Title: H15 domain-containing protein (LOC100516295) in Sus scrofa

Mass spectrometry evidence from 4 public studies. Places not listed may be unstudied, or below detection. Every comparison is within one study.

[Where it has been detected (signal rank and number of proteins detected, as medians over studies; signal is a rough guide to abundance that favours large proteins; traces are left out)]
- pituitary gland | #370 of 6400 (1 study)
- artery | #1400 of 2100 (1 study)

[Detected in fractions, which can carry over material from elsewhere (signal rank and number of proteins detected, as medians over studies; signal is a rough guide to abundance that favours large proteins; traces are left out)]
- small intestine, extracellular matrix | #190 of 700 (1 study)

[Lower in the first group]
- backfat of Ningxiang barrow pigs; 240 days vs 60 days of age: 1.3x (n=3)